# CELE_F07B7.2 Retrotransposon protein, Caenorhabditis elegans

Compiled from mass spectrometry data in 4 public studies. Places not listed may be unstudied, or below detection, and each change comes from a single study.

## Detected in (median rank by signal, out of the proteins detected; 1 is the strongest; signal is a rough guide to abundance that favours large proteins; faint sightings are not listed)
• adult worm	rank 1000 of 1900 (1 study)

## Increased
• day 15 vs day 1 of adulthood, wild type [whole adult C. elegans worms]: 6.1× (n=4)
• adult day 12 vs adult day 2, both control RNAi [whole adult Caenorhabditis elegans worms fed E. coli HT115]: 5.2× (n=5)

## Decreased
• daf-2(e1370) vs wild type, both at day 15 of adulthood [whole adult C. elegans worms]: 4.5× (n=4)
• tif-1A RNAi vs control RNAi at adult day 12 [whole adult Caenorhabditis elegans worms fed E. coli HT115]: 3.9× (n=5)

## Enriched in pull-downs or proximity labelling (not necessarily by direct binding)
• DAF-16::TurboID pull-down vs control line pull-down, wild-type background [streptavidin pull-downs of biotinylated proteins from whole Caenorhabditis elegans animals]: 23× (n=3)